## Sus scrofa VPS16 Vacuolar protein sorting-associated protein 16 homolog

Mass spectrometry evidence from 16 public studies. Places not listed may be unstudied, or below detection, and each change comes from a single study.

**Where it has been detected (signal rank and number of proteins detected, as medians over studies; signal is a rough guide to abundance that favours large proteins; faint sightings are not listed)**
pituitary gland; rank 1800 of 6400 (1 study)
cerebral cortex; rank 1800 of 4600 (1 study)
granulosa cells; rank 1900 of 4300 (1 study)
breast; rank 1400 of 2200 (1 study)
caudate nucleus; rank 2200 of 5100 (1 study)
endometrium; rank 2400 of 5100 (1 study)
lung lower lobe; rank 2100 of 3200 (1 study)
lung; rank 3000 of 6100 (1 study)
anterior pituitary cells; rank 3200 of 6400 (1 study)
lung; rank 2700 of 4600 (1 study)
left ventricle; rank 2800 of 5000 (1 study)
left atrium; rank 2900 of 5200 (1 study)
pancreas; rank 3300 of 6500 (2 studies, 2900 to 3600)
longissimus dorsi muscle; rank 3000 of 5100 (1 study)
right ventricle; rank 3000 of 5000 (1 study)
right atrium; rank 3100 of 5200 (1 study)
liver; rank 3500 of 5600 (1 study)
pancreatic ductal organoids; rank 4200 of 8300 (1 study)

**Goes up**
skeletal muscle (tibialis cranialis) of 3.5-month-old pigs; Duchenne muscular dystrophy model (DMD exon 52 deletion) vs wild type: 1.8× (n=3)